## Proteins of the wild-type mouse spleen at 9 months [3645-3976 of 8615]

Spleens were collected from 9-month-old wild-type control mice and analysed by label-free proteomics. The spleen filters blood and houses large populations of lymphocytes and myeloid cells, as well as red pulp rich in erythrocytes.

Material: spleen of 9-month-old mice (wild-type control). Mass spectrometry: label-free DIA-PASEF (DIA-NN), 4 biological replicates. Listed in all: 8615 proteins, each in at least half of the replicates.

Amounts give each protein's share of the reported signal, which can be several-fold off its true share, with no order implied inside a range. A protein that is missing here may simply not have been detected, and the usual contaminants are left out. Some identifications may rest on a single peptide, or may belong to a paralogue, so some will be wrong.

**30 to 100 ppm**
- Aladin (Aaas)
- Angiotensin-converting enzyme (Ace)
- Mitochondrial inner membrane m-AAA protease component AFG3L1 (Afg3l1)
- DNA dC->dU-editing enzyme APOBEC-3 (Apobec3)
- Apolipoprotein C-III (Apoc3)
- ADP-ribosylation factor-like protein 6-interacting protein 1 (Arl6ip1)
- Armadillo repeat-containing protein 8 (Armc8)
- Sodium/potassium-transporting ATPase subunit alpha-2 (Atp1a2)
- BRCA2 and CDKN1A-interacting protein (Bccip)
- Bromodomain-containing protein 3 (Brd3)
- Probable cysteine--tRNA ligase, mitochondrial (Cars2)
- CD48 antigen (Cd48)
- Probable cytosolic iron-sulfur protein assembly protein CIAO1 (Ciao1)
- Bis(monoacylglycero)phosphate synthase CLN5 (Cln5)
- COMM domain-containing protein 10 (Commd10)
- Carboxypeptidase M (Cpm)
- Cleavage stimulation factor subunit 1 (Cstf1)
- Pre-mRNA-splicing factor CWC22 homolog (Cwc22)
- Dynactin subunit 4 (Dctn4)
- Probable ATP-dependent RNA helicase DDX56 (Ddx56)
- Dynamin-3 (Dnm3)
- Dedicator of cytokinesis protein 5 (Dock5)
- Polycomb protein EED (Eed)
- Translation initiation factor eIF2B subunit gamma (Eif2b3)
- Eukaryotic translation initiation factor 4E transporter (Eif4enif1)
- Elastin (Eln)
- Elongin-A (Eloa)
- Endonuclease G, mitochondrial (Endog)
- Exocyst complex component 3-like protein 4 (Exoc3l4)
- Exocyst complex component 6 (Exoc6)
- Oxaloacetate tautomerase Fahd2a, mitochondrial (Fahd2a)
- Protein FAM234A (Fam234a)
- Protein FAM32A (Fam32a)
- Fibroblast growth factor 1 (Fgf1)
- Guanylate-binding protein 5 (Gbp5)
- Glycosylphosphatidylinositol-anchored high density lipoprotein-binding protein 1 (Gpihbp1)
- Histidine--tRNA ligase, mitochondrial (Hars2)
- Interferon-induced helicase C domain-containing protein 1 (Ifih1)
- Immunoglobulin kappa variable 3-7 (Igkv3-7)
- Immunoglobulin lambda variable 1 (Iglv1)
- Inositol polyphosphate-5-phosphatase A (Inpp5a)
- Phosphatidylinositide phosphatase SAC2 (Inpp5f)
- Interferon-stimulated gene 20 kDa protein (Isg20)
- Inositol 1,4,5-trisphosphate-gated calcium channel ITPR2 (Itpr2)
- Kinesin-like protein KIF1B (Kif1b)
- Microtubule-associated protein 1 light chain 3 beta (Map1lc3b)
- Methyl-CpG-binding domain protein 2 (Mbd2)
- Muscleblind-like protein 1 (Mbnl1)
- Glutathione S-transferase 3, mitochondrial (Mgst3)
- MOB-like protein phocein (Mob4)
- E3 ubiquitin-protein ligase MYCBP2 (Mycbp2)
- Peptide-N(4)-(N-acetyl-beta-glucosaminyl)asparagine amidase (Ngly1)
- H/ACA ribonucleoprotein complex subunit 2 (Nhp2)
- NPC intracellular cholesterol transporter 1 (Npc1)
- Protein N-terminal asparagine amidohydrolase (Ntan1)
- Bis(5'-nucleosyl)-tetraphosphatase [asymmetrical] (Nudt2)
- Oxysterol-binding protein-related protein 11 (Osbpl11)
- Oxidation resistance protein 1 (Oxr1)
- Paladin (Pald1)
- Phosphatidylcholine transfer protein (Pctp)
- GPI inositol-deacylase (Pgap1)
- Pleckstrin homology domain-containing family A member 6 (Plekha6)
- Phospholipid phosphatase 1 (Plpp1)
- Plasmalemma vesicle-associated protein (Plvap)
- Receptor-type tyrosine-protein phosphatase alpha (Ptpra)
- Ras-related protein Rab-27B (Rab27b)
- Probable arginine--tRNA ligase, mitochondrial (Rars2)
- Retinol dehydrogenase 14 (Rdh14)
- Retinol dehydrogenase 7 (Rdh7)
- Ribonuclease H2 subunit A (Rnaseh2a)
- RNA polymerase II-associated protein 1 (Rpap1)
- RNA 3'-terminal phosphate cyclase (RtcA)
- Sec1 family domain-containing protein 2 (Scfd2)
- L-serine dehydratase/L-threonine deaminase (Sds)
- Translocation protein SEC62 (Sec62)
- Sphingomyelin phosphodiesterase 4 (Smpd4)
- Cohesin subunit SA-1 (Stag1)
- Translational activator of cytochrome c oxidase 1 (Taco1)
- Serine/threonine-protein kinase TBK1 (Tbk1)
- L-threonine aldolase (Tha1)
- Mitochondrial import receptor subunit TOM40 homolog (Tomm40)
- Activating signal cointegrator 1 (Trip4)
- tRNA (adenine(58)-N(1))-methyltransferase catalytic subunit TRMT61A (Trmt61a)
- Thymidylate synthase (Tyms)
- Ubiquitin-associated and SH3 domain-containing protein B (Ubash3b)
- Ubiquitin-conjugating enzyme E2 G1 (Ube2g1)
- Ubiquitin-conjugating enzyme E2 R2 (Ube2r2)
- Protein unc-45 homolog A (Unc45a)
- Uracil phosphoribosyltransferase homolog (Uprt)
- U3 small nucleolar RNA-associated protein 15 homolog (Utp15)
- Vam6/Vps39-like protein (Vps39)
- Serine/threonine-protein kinase VRK3 (Vrk3)
- WD repeat-containing protein 11 (Wdr11)
- WD repeat-containing protein 70 (Wdr70)
- WD repeat domain phosphoinositide-interacting protein 2 (Wipi2)
- Tyrosine--tRNA ligase, mitochondrial (Yars2)

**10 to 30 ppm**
- APOBEC1 complementation factor (A1cf)
- ABI gene family member 3 (Abi3)
- Acyl-coenzyme A thioesterase 13 (Acot13)
- 2-aminoethanethiol dioxygenase (Ado)
- Microtubule organization protein AKNA (Akna)
- Aldo-keto reductase family 1 member B7 (Akr1b7)
- Ankyrin-3 (Ank3)
- AP-1 complex subunit gamma-like 2 (Ap1g2)
- Apolipoprotein A-V (Apoa5)
- MICOS complex subunit Mic26 (Apoo)
- Rho GTPase-activating protein 27 (Arhgap27)
- ADP-ribosylation factor-like protein 2 (Arl2)
- Splicing regulator ARVCF (Arvcf)
- Activating transcription factor 7-interacting protein 1 (Atf7ip)
- Autophagy-related protein 16-1 (Atg16l1)
- Serine-protein kinase ATM (Atm)
- Plasma membrane calcium-transporting ATPase 4 (Atp2b4)
- ATP synthase mitochondrial F1 complex assembly factor 1 (Atpaf1)
- BAG family molecular chaperone regulator 5 (Bag5)
- Biogenesis of lysosome-related organelles complex 1 subunit 5 (Bloc1s5)
- Bystin (Bysl)
- Complement C1s-1 subcomponent (C1s1)
- Calcium-binding protein 39-like (Cab39l)
- Cell adhesion molecule 1 (Cadm1)
- Calcium/calmodulin-dependent protein kinase type 1D (Camk1d)
- Histone-arginine methyltransferase CARM1 (Carm1)
- Caspase-12 (Casp12)
- Cyclin-K (Ccnk)
- Vacuolar fusion protein CCZ1 homolog (Ccz1)
- Hematopoietic progenitor cell antigen CD34 (Cd34)
- Cell division cycle protein 23 homolog (Cdc23)
- Cadherin-5 (Cdh5)
- Cyclin-dependent kinase 9 (Cdk9)
- Phosphatidate cytidylyltransferase 2 (Cds2)
- Ceramide transfer protein (Cert1)
- Cingulin-like protein 1 (Cgnl1)
- Choline dehydrogenase, mitochondrial (Chdh)
- Citramalyl-CoA lyase, mitochondrial (Clybl)
- Protein canopy homolog 3 (Cnpy3)
- Conserved oligomeric Golgi complex subunit 3 (Cog3)
- Collagen alpha-1(XIX) chain (Col19a1)
- COMM domain-containing protein 7 (Commd7)
- COP9 signalosome complex subunit 7a (Cops7a)
- 2-methoxy-6-polyprenyl-1,4-benzoquinol methylase, mitochondrial (Coq5)
- Ubiquinone biosynthesis monooxygenase COQ6, mitochondrial (Coq6)
- Atypical kinase COQ8A, mitochondrial (Coq8a)
- Spliceosome-associated protein CWC27 homolog (Cwc27)
- Cytochrome P450 2A12 (Cyp2a12)
- Cytochrome P450 2S1 (Cyp2s1)
- Lariat debranching enzyme (Dbr1)
- Probable ATP-dependent RNA helicase DDX41 (Ddx41)
- DENN domain-containing protein 1A (Dennd1a)
- Deoxyhypusine hydroxylase (Dohh)
- Dermatopontin (Dpt)
- Dr1-associated corepressor (Drap1)
- Enhancer of mRNA-decapping protein 3 (Edc3)
- Translation initiation factor eIF2B subunit beta (Eif2b2)
- ER membrane protein complex subunit 2 (Emc2)
- Ectonucleoside triphosphate diphosphohydrolase 5 (Entpd5)
- Mammalian ependymin-related protein 1 (Epdr1)
- Transcription factor ETV6 (Etv6)
- Exosome complex component RRP41 (Exosc4)
- Exosome complex exonuclease RRP42 (Exosc7)
- Exosome complex component RRP45 (Exosc9)
- Fatty-acid amide hydrolase 1 (Faah)
- Protein Noxp20 (Fam114a1)
- Protein FAM151A (Fam151a)
- L-fucose kinase (Fcsk)
- Filamin A-interacting protein 1-like (Filip1l)
- Formin-like protein 2 (Fmnl2)
- Formin-binding protein 4 (Fnbp4)
- Focadhesin (Focad)
- Grancalcin (Gca)
- Glucose-induced degradation protein 8 homolog (Gid8)
- GTPase IMAP family member 1 (Gimap1)
- Golgi-associated PDZ and coiled-coil motif-containing protein (Gopc)
- Golgi SNAP receptor complex member 1 (Gosr1)
- Platelet glycoprotein IX (Gp9)
- Glypican-1 (Gpc1)
- G protein-coupled receptor kinase 6 (Grk6)
- Histocompatibility 2, O region alpha locus (H2-Oa)
- Very-long-chain (3R)-3-hydroxyacyl-CoA dehydratase 3 (Hacd3)
- Hepatoma-derived growth factor-related protein 3 (Hdgfl3)
- Protein Hikeshi (Hikeshi)
- Histamine N-methyltransferase (Hnmt)
- Iron-sulfur cluster co-chaperone protein HscB (Hscb)
- Inactive hydroxysteroid dehydrogenase-like protein 1 (Hsdl1)
- Huntingtin-interacting protein K (Hypk)
- Immediate early response gene 5 protein (Ier5)
- Immunoglobulin heavy variable 1-78 (Ighv1-78)
- Immunoglobulin kappa chain variable 3-5 (Igkv3-5)
- Probable E3 ubiquitin-protein ligase IRF2BPL (Irf2bpl)
- Integrin alpha-V (Itgav)
- Integrin beta-7 (Itgb7)
- Importin subunit alpha-1 (Kpna2)
- La-related protein 4 (Larp4)
- Protein LBH (Lbh)
- Lysocardiolipin acyltransferase 1 (Lclat1)
- Inner nuclear membrane protein Man1 (Lemd3)
- U6 snRNA-associated Sm-like protein LSm1 (Lsm1)
- Latent-transforming growth factor beta-binding protein 1 (Ltbp1)
- Latent-transforming growth factor beta-binding protein 4 (Ltbp4)
- E3 ubiquitin-protein ligase listerin (Ltn1)
- Dual specificity mitogen-activated protein kinase kinase 3 (Map2k3)
- Membrane-bound acylglycerophosphatidylinositol O-acyltransferase MBOAT7 (Mboat7)
- Multiple coagulation factor deficiency protein 2 homolog (Mcfd2)
- Myocyte-specific enhancer factor 2C (Mef2c)
- 7SK snRNA methylphosphate capping enzyme (Mepce)
- Methionine aminopeptidase 1 (Metap1)
- GATOR2 complex protein MIOS (Mios)
- Protein MIX23 (Mix23)
- Putative helicase MOV-10 (Mov10)
- Maestro heat-like repeat-containing protein family member 1 (Mroh1)
- Large ribosomal subunit protein mL38 (Mrpl38)
- Large ribosomal subunit protein bL9m (Mrpl9)
- Small ribosomal subunit protein uS7m (Mrps7)
- Mitochondrial fission regulator 1-like (Mtfr1l)
- Bifunctional methylenetetrahydrofolate dehydrogenase/cyclohydrolase, mitochondrial (Mthfd2)
- Phosphatidylinositol-3,5-bisphosphate 3-phosphatase MTMR3 (Mtmr3)
- Major urinary protein 20 (Mup20)
- N-alpha-acetyltransferase 35, NatC auxiliary subunit (Naa35)
- Baculoviral IAP repeat-containing protein 1b (Naip2)
- Nuclear cap-binding protein subunit 2 (Ncbp2)
- Nuclear cap-binding protein subunit 3 (Ncbp3)
- Cytoplasmic protein NCK2 (Nck2)
- NADH dehydrogenase [ubiquinone] 1 alpha subcomplex assembly factor 2 (Ndufaf2)
- NADH dehydrogenase [ubiquinone] 1 beta subcomplex subunit 9 (Ndufb9)
- Ubiquitin-like protein NEDD8 (Nedd8)
- Negative elongation factor B (Nelfb)
- Nestin (Nes)
- Nucleolar protein 11 (Nol11)
- Nucleolar protein 9 (Nop9)
- NudC domain-containing protein 2 (Nudcd2)
- Nuclear pore complex protein Nup88 (Nup88)
- ADP-ribose glycohydrolase OARD1 (Oard1)
- Deubiquitinase OTUD6B (Otud6b)
- Oxidoreductase NAD-binding domain-containing protein 1 (Oxnad1)
- Prolyl 4-hydroxylase subunit alpha-1 (P4ha1)
- Phosphoprotein associated with glycosphingolipid-enriched microdomains 1 (Pag1)
- Calmodulin regulator protein PCP4 (Pcp4)
- [Pyruvate dehydrogenase (acetyl-transferring)] kinase isozyme 2, mitochondrial (Pdk2)
- 3-phosphoinositide-dependent protein kinase 1 (Pdpk1)
- Peroxisomal ATPase PEX1 (Pex1)
- Geranylgeranyl transferase type-1 subunit beta (Pggt1b)
- Cytoplasmic phosphatidylinositol transfer protein 1 (Pitpnc1)
- Serine/threonine-protein kinase N2 (Pkn2)
- Phospholipase A and acyltransferase 3 (Plaat3)
- N-fatty-acyl-amino acid synthase/hydrolase PM20D1 (Pm20d1)
- Serine/threonine-protein phosphatase 2A 56 kDa regulatory subunit epsilon isoform (Ppp2r5e)
- Proline dehydrogenase 1, mitochondrial (Prodh)
- Serine/threonine-protein kinase PRP4 homolog (Prp4k)
- Pre-mRNA-splicing factor 38A (Prpf38a)
- ribose-phosphate diphosphokinase (Prps1l1)
- Myeloblastin (Prtn3)
- Proteasome assembly chaperone 1 (Psmg1)
- Tyrosine-protein phosphatase non-receptor type 18 (Ptpn18)
- Peroxidasin homolog (Pxdn)
- Uncharacterized protein C1orf50 homolog (Q5EBG8)
- Ras-related protein Rab-33B (Rab33b)
- Ras-related protein Rab-4A (Rab4a)
- RNA guanine-N7 methyltransferase activating subunit (Ramac)
- E3 ubiquitin-protein ligase RBBP6 (Rbbp6)
- RNA-binding protein 28 (Rbm28)
- Replication factor C subunit 1 (Rfc1)
- Replication factor C subunit 2 (Rfc2)
- Regulator of G-protein signaling 14 (Rgs14)
- Regulator of G-protein signaling 18 (Rgs18)
- Mitochondrial Rho GTPase 2 (Rhot2)
- E3 ubiquitin-protein ligase BRE1B (Rnf40)
- RNA polymerase II-associated protein 3 (Rpap3)
- Large ribosomal subunit protein uL30-like 1 (Rpl7l1)
- Ribonuclease P protein subunit p30 (Rpp30)
- Ribosomal protein S6 kinase alpha-4 (Rps6ka4)
- Sterile alpha motif domain-containing protein 9-like (Samd9l)
- P-selectin (Selp)
- Semaphorin-4B (Sema4b)
- Mutant heparan N-sulfatase (Sgsh)
- Solute carrier family 12 member 4 (Slc12a4)
- Long-chain fatty acid transport protein 4 (Slc27a4)
- Ferroportin (Slc40a1)
- Solute carrier family 4 (anion exchanger), member 1, adaptor protein (Slc4a1ap)
- Large neutral amino acids transporter small subunit 1 (Slc7a5)
- Solute carrier organic anion transporter family member 2A1 (Slco2a1)
- Schlafen family member 5 (Slfn5)
- SWI/SNF-related matrix-associated actin-dependent regulator of chromatin subfamily A member 2 (Smarca2)
- Survival of motor neuron-related-splicing factor 30 (Smndc1)
- SPARC (Sparc)
- Spartin (Spart)
- Transcription factor PU.1 (Spi1)
- Sequestosome-1 (Sqstm1)
- Signal recognition particle 14 kDa protein (Srp14)
- Signal recognition particle 9 kDa protein (Srp9)
- Serine/threonine-protein kinase 3 (Stk3)
- Spermatid perinuclear RNA-binding protein (Strbp)
- Striatin-4 (Strn4)
- SURP and G-patch domain-containing protein 1 (Sugp1)
- SUN domain-containing protein 1 (Sun1)
- Surfeit locus protein 6 (Surf6)
- Synaptotagmin-like protein 4 (Sytl4)
- E3 ubiquitin-protein ligase synoviolin (Syvn1)
- SUZ RNA-binding domain-containing (Szrd1)
- Transport and Golgi organization 2 homolog (Tango2)
- TBC1 domain family member 10A (Tbc1d10a)
- Ribosome quality control complex subunit TCF25 (Tcf25)
- Transforming growth factor beta-1 proprotein (Tgfb1)
- THO complex subunit 3 (Thoc3)
- THO complex subunit 5 homolog (Thoc5)
- Calcium load-activated calcium channel (Tmco1)
- Mitochondrial import receptor subunit TOM5 homolog (Tomm5)
- TRAF-type zinc finger domain-containing protein 1 (Trafd1)
- Tripartite motif-containing protein 14 (Trim14)
- E3 ubiquitin-protein ligase TRIM23 (Trim23)
- tRNA (uracil-5-)-methyltransferase homolog A (Trmt2a)
- Tetraspanin-9 (Tspan9)
- Splicing factor U2AF 35 kDa subunit (U2af1)
- Ubiquitin-conjugating enzyme E2 J1 (Ube2j1)
- Ubiquitin-like protein 5 (Ubl5)
- E3 ubiquitin-protein ligase UBR1 (Ubr1)
- E3 ubiquitin-protein ligase UBR2 (Ubr2)
- UBX domain-containing protein 2B (Ubxn2b)
- UBX domain-containing protein 6 (Ubxn6)
- Uridine-cytidine kinase-like 1 (Uckl1)
- E3 ubiquitin-protein ligase UHRF1 (Uhrf1)
- Protein unc-119 homolog B (Unc119b)
- Uroporphyrinogen-III synthase (Uros)
- V-type immunoglobulin domain-containing suppressor of T-cell activation (Vsir)
- WW domain-containing adapter protein with coiled-coil (Wac)
- WW domain-binding protein 2 (Wbp2)
- WD repeat domain 36 (Wdr36)
- WD repeat-containing protein 55 (Wdr55)
- Protein YIPF5 (Yipf5)
- YTH domain-containing family protein 2 (Ythdf2)
- Transcriptional repressor protein YY1 (Yy1)
- Zinc finger CCCH domain-containing protein 14 (Zc3h14)
- Zinc finger FYVE domain-containing protein 1 (Zfyve1)
- DBIRD complex subunit ZNF326 (Znf326)